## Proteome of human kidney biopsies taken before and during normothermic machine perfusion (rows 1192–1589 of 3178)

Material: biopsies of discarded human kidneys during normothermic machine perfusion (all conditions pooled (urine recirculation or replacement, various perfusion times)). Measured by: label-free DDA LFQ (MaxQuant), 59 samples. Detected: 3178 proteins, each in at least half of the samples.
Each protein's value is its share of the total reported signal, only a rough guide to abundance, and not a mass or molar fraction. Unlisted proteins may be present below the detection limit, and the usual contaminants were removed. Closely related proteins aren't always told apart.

gene,protein name,amount (ppm)
FLII,Protein flightless-1 homolog,63
CNN2,Calponin-2,63
C5,Complement C5,63
RPL24,Large ribosomal subunit protein eL24,63
PABPC1,Polyadenylate-binding protein 1,62
SLK,STE20-like serine/threonine-protein kinase,62
SLC6A19,Sodium-dependent neutral amino acid transporter B(0)AT1,62
ETF1,Eukaryotic peptide chain release factor subunit 1,62
PLPBP,Pyridoxal phosphate homeostasis protein,62
ARL6IP5,PRA1 family protein 3,61
CAPN2,Calpain-2 catalytic subunit,61
KIF13B,Kinesin-like protein KIF13B,61
TARS1,"Threonine--tRNA ligase 1, cytoplasmic",61
FARP1,"FERM, ARHGEF and pleckstrin domain-containing protein 1",61
EVA1B,Protein eva-1 homolog B,61
ARF4,ADP-ribosylation factor 4,60
IGHG2,Immunoglobulin heavy constant gamma 2,60
ANK2,Ankyrin-2,60
EFTUD2,116 kDa U5 small nuclear ribonucleoprotein component,60
SLC2A1,"Solute carrier family 2, facilitated glucose transporter member 1",60
KGD4,Alpha-ketoglutarate dehydrogenase component 4,60
EIF4E,Eukaryotic translation initiation factor 4E,60
CASK,Peripheral plasma membrane protein CASK,59
RPS29,Small ribosomal subunit protein uS14,59
CPNE1,Copine-1,59
EIF3M,Eukaryotic translation initiation factor 3 subunit M,59
RPL21,Large ribosomal subunit protein eL21,58
TYMP,Thymidine phosphorylase,58
DDX5,Probable ATP-dependent RNA helicase DDX5,58
KYAT3,Kynurenine--oxoglutarate transaminase 3,58
ATP6V1H,V-type proton ATPase subunit H,58
SLC13A3,Na(+)/dicarboxylate cotransporter 3,58
FUBP1,Far upstream element-binding protein 1,58
M6PR,Cation-dependent mannose-6-phosphate receptor,58
SKP1,S-phase kinase-associated protein 1,58
SOD3,Extracellular superoxide dismutase [Cu-Zn],58
PARP1,Poly [ADP-ribose] polymerase 1,57
AGK,"Acylglycerol kinase, mitochondrial",57
SCO1,"Protein SCO1 homolog, mitochondrial",57
PCYT2,Ethanolamine-phosphate cytidylyltransferase,57
PRPF19,Pre-mRNA-processing factor 19,57
OSBP,Oxysterol-binding protein 1,57
NCEH1,Neutral cholesterol ester hydrolase 1,57
IMPA1,Inositol monophosphatase 1,57
GGACT,Gamma-glutamylaminecyclotransferase,57
RHOC,Rho-related GTP-binding protein RhoC,57
EIF4A1,Eukaryotic initiation factor 4A-I,56
RPL18A,Large ribosomal subunit protein eL20,56
LARS1,"Leucine--tRNA ligase, cytoplasmic",56
FUCA1,Tissue alpha-L-fucosidase,56
TFG,Protein TFG,56
ERGIC1,Endoplasmic reticulum-Golgi intermediate compartment protein 1,56
ALDH16A1,Aldehyde dehydrogenase family 16 member A1,56
ACOT9,"Acyl-coenzyme A thioesterase 9, mitochondrial",56
MTAP,S-methyl-5'-thioadenosine phosphorylase,56
NAGLU,Alpha-N-acetylglucosaminidase,56
RO60,RNA-binding protein RO60,56
ACSF3,"Malonate--CoA ligase ACSF3, mitochondrial",56
ARG2,"Arginase-2, mitochondrial",56
SLC5A10,Sodium/mannose cotransporter SLC5A10,55
FN3K,Fructosamine-3-kinase,55
SNX6,Sorting nexin-6,55
PSMD5,26S proteasome non-ATPase regulatory subunit 5,55
NOMO2/NOMO3/NOMO1,BOS complex subunit NOMO2,55
UBE2L3/UBE2L5,Ubiquitin-conjugating enzyme E2 L3,54
DDX6,Probable ATP-dependent RNA helicase DDX6,54
G3BP1,Ras GTPase-activating protein-binding protein 1,54
RNF213,E3 ubiquitin-protein ligase RNF213,54
UBE2D3/UBE2D2,Ubiquitin-conjugating enzyme E2 D3,54
ERAP1,Endoplasmic reticulum aminopeptidase 1,54
TMLHE,"Trimethyllysine dioxygenase, mitochondrial",54
LLGL2,LLGL scribble cell polarity complex component 2,54
PTPRG,Receptor-type tyrosine-protein phosphatase gamma,54
CAB39,Calcium-binding protein 39,54
TARDBP,TAR DNA-binding protein 43,53
VWA1,von Willebrand factor A domain-containing protein 1,53
AGPAT3,1-acyl-sn-glycerol-3-phosphate acyltransferase gamma,53
TACSTD2,Tumor-associated calcium signal transducer 2,53
PSMD4,26S proteasome non-ATPase regulatory subunit 4,53
GCN1,Stalled ribosome sensor GCN1,53
NIBAN2,Protein Niban 2,53
AKR1C3,Aldo-keto reductase family 1 member C3,52
MYO1B,Unconventional myosin-Ib,52
PDLIM2,PDZ and LIM domain protein 2,52
CTH,Cystathionine gamma-lyase,52
EIF4H,Eukaryotic translation initiation factor 4H,52
HDHD2,Haloacid dehalogenase-like hydrolase domain-containing protein 2,52
IBA57,"Iron-sulfur cluster assembly factor IBA57, mitochondrial",52
RANBP1,Ran-specific GTPase-activating protein,52
GFUS,GDP-L-fucose synthase,52
KNG1,Kininogen-1,52
RPS6,Small ribosomal subunit protein eS6,52
HNRNPA0,Heterogeneous nuclear ribonucleoprotein A0,52
PITRM1,"Presequence protease, mitochondrial",52
PLXNB2,Plexin-B2,51
SHTN1,Shootin-1,51
CDH1,Cadherin-1,51
GCSH,"Glycine cleavage system H protein, mitochondrial",51
PLVAP,Plasmalemma vesicle-associated protein,51
YKT6,Synaptobrevin homolog YKT6,51
RPL27A,Large ribosomal subunit protein uL15,51
B2M,Beta-2-microglobulin,51
FAM120A,Constitutive coactivator of PPAR-gamma-like protein 1,50
PSMD12,26S proteasome non-ATPase regulatory subunit 12,50
ANKFY1,Rabankyrin-5,50
RDH13,Retinol dehydrogenase 13,50
SERPINB9,Serpin B9,50
SLC44A2,Choline transporter-like protein 2,50
SH3BGRL,Adapter SH3BGRL,50
RPS26/RPS26P11,Small ribosomal subunit protein eS26,50
HLA-DRA,"HLA class II histocompatibility antigen, DR alpha chain",50
ADAM10,Disintegrin and metalloproteinase domain-containing protein 10,50
EIF3I,Eukaryotic translation initiation factor 3 subunit I,50
IMPDH2,Inosine-5'-monophosphate dehydrogenase 2,50
RALY,RNA-binding protein Raly,49
TMEM205,Transmembrane protein 205,49
SLC22A6,Solute carrier family 22 member 6,49
RBKS,Ribokinase,49
DNAJB1,DnaJ homolog subfamily B member 1,49
AP2S1,AP-2 complex subunit sigma,49
PLGRKT,Plasminogen receptor (KT),49
SNRNP200,U5 small nuclear ribonucleoprotein 200 kDa helicase,49
TM9SF3,Transmembrane 9 superfamily member 3,49
HSD17B11,Estradiol 17-beta-dehydrogenase 11,49
HEBP2,Heme-binding protein 2,49
ANK1,Ankyrin-1,49
PRMT5,Protein arginine N-methyltransferase 5,48
PSMB8,Proteasome subunit beta type-8,48
MT-ND4,NADH-ubiquinone oxidoreductase chain 4,48
IGHM,Immunoglobulin heavy constant mu,48
TACO1,Translational activator of cytochrome c oxidase 1,48
APPL1,DCC-interacting protein 13-alpha,48
SCFD1,Sec1 family domain-containing protein 1,48
AHSA1,Activator of 90 kDa heat shock protein ATPase homolog 1,48
OGA,Protein O-GlcNAcase,48
SRP14,Signal recognition particle 14 kDa protein,48
LRRC59,Leucine-rich repeat-containing protein 59,48
PDP1,"[Pyruvate dehydrogenase [acetyl-transferring]]-phosphatase 1, mitochondrial",48
AIMP1,Aminoacyl tRNA synthase complex-interacting multifunctional protein 1,48
PSMD14,26S proteasome non-ATPase regulatory subunit 14,48
MCAM,Cell surface glycoprotein MUC18,48
RPL13A,Large ribosomal subunit protein uL13,48
EEA1,Early endosome antigen 1,47
BDH1,"D-beta-hydroxybutyrate dehydrogenase, mitochondrial",47
COL6A3,Collagen alpha-3(VI) chain,47
CUTA,Protein CutA,47
PCNA,Proliferating cell nuclear antigen,47
DYNC1I2,Cytoplasmic dynein 1 intermediate chain 2,47
SERBP1,SERPINE1 mRNA-binding protein 1,47
RPS28,Small ribosomal subunit protein eS28,47
PSMD9,26S proteasome non-ATPase regulatory subunit 9,47
SDHD,"Succinate dehydrogenase [ubiquinone] cytochrome b small subunit, mitochondrial",46
SERPINA1,Alpha-1-antitrypsin,46
FLNA,Filamin-A,46
RTCA,RNA 3'-terminal phosphate cyclase,46
RAB8A,Ras-related protein Rab-8A,46
FKBP1A,Peptidyl-prolyl cis-trans isomerase FKBP1A,46
COPS2,COP9 signalosome complex subunit 2,46
SUMO2,Small ubiquitin-related modifier 2,46
ACSL4,Long-chain-fatty-acid--CoA ligase 4,46
STXBP2,Syntaxin-binding protein 2,46
EFHD1,EF-hand domain-containing protein D1,45
CFL2,Cofilin-2,45
COPZ1,Coatomer subunit zeta-1,45
DPYSL3,Dihydropyrimidinase-related protein 3,45
DECR2,"Peroxisomal 2,4-dienoyl-CoA reductase [(3E)-enoyl-CoA-producing]",45
PPT1,Palmitoyl-protein thioesterase 1,45
PDHX,"Pyruvate dehydrogenase protein X component, mitochondrial",45
NCKAP1,Nck-associated protein 1,45
PPP1CB,Serine/threonine-protein phosphatase PP1-beta catalytic subunit,44
MT-CYB,Cytochrome b,44
SDC1,Syndecan-1,44
RPL31,Large ribosomal subunit protein eL31,44
MPC1,Mitochondrial pyruvate carrier 1,44
DNAJA1,DnaJ homolog subfamily A member 1,44
BASP1,Brain acid soluble protein 1,44
UROD,Uroporphyrinogen decarboxylase,44
GLG1,Golgi apparatus protein 1,44
AGT,Angiotensinogen,44
TOMM40,Mitochondrial import receptor subunit TOM40 homolog,44
NBAS,NBAS subunit of NRZ tethering complex,44
ARL3,ADP-ribosylation factor-like protein 3,43
LIMS1,LIM and senescent cell antigen-like-containing domain protein 1,43
CDH13,Cadherin-13,43
RPS15A,Small ribosomal subunit protein uS8,43
BLMH,Bleomycin hydrolase,43
VPS4B,Vacuolar protein sorting-associated protein 4B,43
TMED2,Transmembrane emp24 domain-containing protein 2,43
UGT1A7,UDP-glucuronosyltransferase 1A7,43
GGCT,Gamma-glutamylcyclotransferase,43
ACAD11,Acyl-CoA dehydrogenase family member 11,43
CD74,HLA class II histocompatibility antigen gamma chain,43
HAAO,"3-hydroxyanthranilate 3,4-dioxygenase",43
SURF4,Surfeit locus protein 4,43
FKBP3,Peptidyl-prolyl cis-trans isomerase FKBP3,42
RAB39A,Ras-related protein Rab-39A,42
CPT2,"Carnitine O-palmitoyltransferase 2, mitochondrial",42
NUDC,Nuclear migration protein nudC,42
SNX27,Sorting nexin-27,42
DPT,Dermatopontin,42
NDUFAB1,"Acyl carrier protein, mitochondrial",42
ARPC5L,Actin-related protein 2/3 complex subunit 5-like protein,42
MAIP1,"m-AAA protease-interacting protein 1, mitochondrial",42
NADK2,"NAD kinase 2, mitochondrial",42
AP3B1,AP-3 complex subunit beta-1,42
ATP6AP1,V-type proton ATPase subunit S1,42
PDXDC1,Pyridoxal-dependent decarboxylase domain-containing protein 1,42
GORASP2,Golgi reassembly-stacking protein 2,42
OSBPL8,Oxysterol-binding protein-related protein 8,41
RPLP1,Large ribosomal subunit protein P1,41
PDK2,"[Pyruvate dehydrogenase (acetyl-transferring)] kinase isozyme 2, mitochondrial",41
ANP32E,Acidic leucine-rich nuclear phosphoprotein 32 family member E,41
MTCH1,Mitochondrial carrier homolog 1,41
LRG1,Leucine-rich alpha-2-glycoprotein,41
IPO4,Importin-4,41
GNA11,Guanine nucleotide-binding protein subunit alpha-11,41
GMPR2,GMP reductase 2,41
TFRC,Transferrin receptor protein 1,41
ARFIP1,Arfaptin-1,41
SUMF2,Inactive C-alpha-formylglycine-generating enzyme 2,41
PAFAH1B3,Platelet-activating factor acetylhydrolase IB subunit alpha1,41
CD2AP,CD2-associated protein,41
FUS,RNA-binding protein FUS,41
AIMP2,Aminoacyl tRNA synthase complex-interacting multifunctional protein 2,41
DAD1,Dolichyl-diphosphooligosaccharide--protein glycosyltransferase subunit DAD1,41
TMEM33,Transmembrane protein 33,40
ITGA3,Integrin alpha-3,40
SPCS2,Signal peptidase complex subunit 2,40
NDEL1/NDE1,Nuclear distribution protein nudE-like 1,40
PTPN1,Tyrosine-protein phosphatase non-receptor type 1,40
TM9SF2,Transmembrane 9 superfamily member 2,40
EMD,Emerin,40
RALA,Ras-related protein Ral-A,40
RETSAT,"All-trans-retinol 13,14-reductase",40
TECR,Very-long-chain enoyl-CoA reductase,40
NAP1L1,Nucleosome assembly protein 1-like 1,40
IGLC3/IGLC2,Immunoglobulin lambda constant 3,40
NFS1,Cysteine desulfurase,40
SH3BGRL3,SH3 domain-binding glutamic acid-rich-like protein 3,40
ITIH1,Inter-alpha-trypsin inhibitor heavy chain H1,39
SYNGR2,Synaptogyrin-2,39
DERA,Deoxyribose-phosphate aldolase,39
SLC35A4,SLC35A4 upstream open reading frame protein,39
CZIB,CXXC motif containing zinc binding protein,39
UFC1,Ubiquitin-fold modifier-conjugating enzyme 1,39
CORO1A,Coronin-1A,39
UFL1,E3 UFM1-protein ligase 1,39
TMX1,Thioredoxin-related transmembrane protein 1,39
EMC1,ER membrane protein complex subunit 1,39
MFGE8,Lactadherin,39
BPGM,Bisphosphoglycerate mutase,39
BIN1,Myc box-dependent-interacting protein 1,39
ERO1A,ERO1-like protein alpha,39
OXSM,"3-oxoacyl-[acyl-carrier-protein] synthase, mitochondrial",38
ADSS2,Adenylosuccinate synthetase isozyme 2,38
OXSR1,Serine/threonine-protein kinase OSR1,38
COPS6,COP9 signalosome complex subunit 6,38
SRPRB,Signal recognition particle receptor subunit beta,38
ABCB1,ATP-dependent translocase ABCB1,38
GMPPB,Mannose-1-phosphate guanylyltransferase catalytic subunit beta,38
DMAC2L,"ATP synthase subunit s, mitochondrial",38
ADK,Adenosine kinase,38
TOLLIP,Toll-interacting protein,38
CDK5RAP3,CDK5 regulatory subunit-associated protein 3,38
DNAJC13,DnaJ homolog subfamily C member 13,38
SYNRG,Synergin gamma,38
COMTD1,Catechol O-methyltransferase domain-containing protein 1,38
SYNE1,Nesprin-1,37
IGF2R,Cation-independent mannose-6-phosphate receptor,37
DPP7,Dipeptidyl peptidase 2,37
PRKAG1,5'-AMP-activated protein kinase subunit gamma-1,37
ATP5MC1/ATP5MC2/ATP5MC3,"ATP synthase F(0) complex subunit C1, mitochondrial",37
AOC1,Diamine oxidase [copper-containing],37
EFL1,Elongation factor-like GTPase 1,37
ACTR1B,Beta-centractin,37
DSP,Desmoplakin,37
THEM6,Protein THEM6,37
SMC1A,Structural maintenance of chromosomes protein 1A,37
API5,Apoptosis inhibitor 5,37
FLNC,Filamin-C,36
GAMT,Guanidinoacetate N-methyltransferase,36
CAP1,Adenylyl cyclase-associated protein 1,36
PSMB7,Proteasome subunit beta type-7,36
STX12,Syntaxin-12,36
GRB2,Growth factor receptor-bound protein 2,36
ALDH18A1,Delta-1-pyrroline-5-carboxylate synthase,36
HMOX2,Heme oxygenase 2,36
DIAPH1,Protein diaphanous homolog 1,36
SNX4,Sorting nexin-4,36
TMT1B,Thiol S-methyltransferase TMT1B,36
SBDS,Ribosome maturation protein SBDS,36
RPL19,Large ribosomal subunit protein eL19,36
CD163,Scavenger receptor cysteine-rich type 1 protein M130,36
SNRPB/SNRPN,Small nuclear ribonucleoprotein-associated proteins B and B',36
PMVK,Phosphomevalonate kinase,36
HDAC6,Protein deacetylase HDAC6,36
EIF3C/EIF3CL,Eukaryotic translation initiation factor 3 subunit C,36
EIF4G2,Eukaryotic translation initiation factor 4 gamma 2,36
LRP1,Prolow-density lipoprotein receptor-related protein 1,36
RACK1,Small ribosomal subunit protein RACK1,35
PFAS,Phosphoribosylformylglycinamidine synthase,35
LACTB,"Serine beta-lactamase-like protein LACTB, mitochondrial",35
MMAB,Corrinoid adenosyltransferase MMAB,35
EIF4G1,Eukaryotic translation initiation factor 4 gamma 1,35
GMDS,"GDP-mannose 4,6 dehydratase",35
RAB11B,Ras-related protein Rab-11B,35
ARL8A,ADP-ribosylation factor-like protein 8A,35
D2HGDH,"D-2-hydroxyglutarate dehydrogenase, mitochondrial",35
MACROH2A2,Core histone macro-H2A.2,35
TIMM50,Mitochondrial import inner membrane translocase subunit TIM50,35
LIMA1,LIM domain and actin-binding protein 1,35
TOM1,Target of Myb1 membrane trafficking protein,35
ORM2,Alpha-1-acid glycoprotein 2,35
GNAQ,Guanine nucleotide-binding protein G(q) subunit alpha,35
SF3B1,Splicing factor 3B subunit 1,35
C8orf82,UPF0598 protein C8orf82,35
TSFM,"Elongation factor Ts, mitochondrial",35
HIP1R,Huntingtin-interacting protein 1-related protein,35
CGNL1,Cingulin-like protein 1,35
COPS5,COP9 signalosome complex subunit 5,34
CACNA2D1,Voltage-dependent calcium channel subunit alpha-2/delta-1,34
CYP27A1,"Sterol 26-hydroxylase, mitochondrial",34
AHCYL1,S-adenosylhomocysteine hydrolase-like protein 1,34
CFB,Complement factor B,34
ITPR2,"Inositol 1,4,5-trisphosphate-gated calcium channel ITPR2",34
TPP2,Tripeptidyl-peptidase 2,34
CLPP,"ATP-dependent Clp protease proteolytic subunit, mitochondrial",34
PTGR2,Prostaglandin reductase 2,34
PPP4R3A,Serine/threonine-protein phosphatase 4 regulatory subunit 3A,34
TGFB1I1,Transforming growth factor beta-1-induced transcript 1 protein,34
NDUFB11,"NADH dehydrogenase [ubiquinone] 1 beta subcomplex subunit 11, mitochondrial",34
LYPLA2,Acyl-protein thioesterase 2,34
SF3A3,Splicing factor 3A subunit 3,34
RPL28,Large ribosomal subunit protein eL28,34
CADM4,Cell adhesion molecule 4,34
GLA,Alpha-galactosidase A,34
RNASET2,Ribonuclease T2,34
NCSTN,Nicastrin,34
RBM47,RNA-binding protein 47,34
S100A1,Protein S100-A1,33
SLC22A12,Solute carrier family 22 member 12,33
PPP1CA,Serine/threonine-protein phosphatase PP1-alpha catalytic subunit,33
CSNK2A1/CSNK2A3,Casein kinase II subunit alpha,33
RNASE6,Ribonuclease K6,33
ERH,Enhancer of rudimentary homolog,33
HSPA4L,Heat shock 70 kDa protein 4L,33
ITPA,Inosine triphosphate pyrophosphatase,33
ARL8B,ADP-ribosylation factor-like protein 8B,33
GHITM,Growth hormone-inducible transmembrane protein,33
MRPS27,Small ribosomal subunit protein mS27,33
PPL,Periplakin,33
SEC61B,Protein transport protein Sec61 subunit beta,33
FN3KRP,Ketosamine-3-kinase,33
ZZEF1,Zinc finger ZZ-type and EF-hand domain-containing protein 1,33
MAPK3,Mitogen-activated protein kinase 3,33
STX8,Syntaxin-8,33
RHCG,Ammonium transporter Rh type C,33
GPHN,Gephyrin,33
LRRFIP1,Leucine-rich repeat flightless-interacting protein 1,33
STXBP3,Syntaxin-binding protein 3,33
ENDOD1,Endonuclease domain-containing 1 protein,33
RRAS2,Ras-related protein R-Ras2,33
HNRNPD,Heterogeneous nuclear ribonucleoprotein D0,33
IPO7,Importin-7,33
DYNLL1,"Dynein light chain 1, cytoplasmic",33
FHL2,Four and a half LIM domains protein 2,33
PSPH,Phosphoserine phosphatase,33
EPB41,Protein 4.1,33
F11R,Junctional adhesion molecule A,32
IGHG3,Immunoglobulin heavy constant gamma 3,32
RAB5B,Ras-related protein Rab-5B,32
S100A2,Protein S100-A2,32
MICOS10,MICOS complex subunit MIC10,32
RMND1,Required for meiotic nuclear division protein 1 homolog,32
GALK2,N-acetylgalactosamine kinase,32
TSPAN14,Tetraspanin-14,32
MTHFS,5-formyltetrahydrofolate cyclo-ligase,32
CISD2,CDGSH iron-sulfur domain-containing protein 2,32
FHIT,Bis(5'-adenosyl)-triphosphatase,32
CA4,Carbonic anhydrase 4,32
ZYX,Zyxin,32
NCLN,BOS complex subunit NCLN,32
PLPP3,Phospholipid phosphatase 3,32
ADPRS,ADP-ribosylhydrolase ARH3,32
SLC13A2,Solute carrier family 13 member 2,32
PPM1A,Protein phosphatase 1A,32
ARL1,ADP-ribosylation factor-like protein 1,32
MT-ND1,NADH-ubiquinone oxidoreductase chain 1,32
ADH6,Alcohol dehydrogenase 6,32
ABHD16A,Phosphatidylserine lipase ABHD16A,32
MGLL,Monoglyceride lipase,32
PLCG2,"1-phosphatidylinositol 4,5-bisphosphate phosphodiesterase gamma-2",32
RPL34,Large ribosomal subunit protein eL34,32
NIF3L1,NIF3-like protein 1,32
FDX1,"Adrenodoxin, mitochondrial",31
PALM3,Paralemmin-3,31
SNTB2,Beta-2-syntrophin,31
TUBB2A,Tubulin beta-2A chain,31